# Proteins captured by GST-maspin versus GST alone from lysates of nocodazole-arrested human MCF-10A breast epithelial cells

Nocodazole depolymerizes microtubules and arrests dividing cells in mitosis. Lysates of nocodazole-treated MCF-10A cells, a non-tumorigenic human mammary epithelial line, were incubated with GST-tagged maspin (SERPINB5), a non-inhibitory serpin studied as a breast tumour suppressor. Bound proteins were eluted with glutathione and compared with those captured by GST alone.

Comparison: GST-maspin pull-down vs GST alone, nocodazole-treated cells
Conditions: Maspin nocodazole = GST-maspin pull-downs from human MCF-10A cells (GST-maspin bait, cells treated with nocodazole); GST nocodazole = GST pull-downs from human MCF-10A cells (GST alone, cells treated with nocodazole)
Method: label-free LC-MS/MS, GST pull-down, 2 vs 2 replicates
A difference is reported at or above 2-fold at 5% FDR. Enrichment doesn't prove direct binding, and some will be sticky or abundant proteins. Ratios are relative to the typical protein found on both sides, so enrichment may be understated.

Of 8 proteins compared, 1 was enriched.

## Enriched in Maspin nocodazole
SERPINB5 – Serpin B5 [P36952]  840-fold

Serpin B5 itself is the enriched protein. This is the recombinant maspin bait recovered from the beads, not a cellular partner, and it confirms that the bait was captured and eluted.